== SSHG_04145 (Cysteine synthase), Streptomyces albus ==

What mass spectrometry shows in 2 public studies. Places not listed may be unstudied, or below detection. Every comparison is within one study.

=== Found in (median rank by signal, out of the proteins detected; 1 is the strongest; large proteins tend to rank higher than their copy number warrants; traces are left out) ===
  cultured cells: #690 of 1800 (2 studies, 550 to 840)

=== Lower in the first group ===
  Streptomyces albus cultures grown in test tubes for 1 day | 1 copy of CYP119 vs control strain without CYP119 | 1.5-fold (n=6)
  Streptomyces albus cultures grown in test tubes for 1 day | 3 copies of CYP119 vs control strain without CYP119 | 1.7-fold (n=6)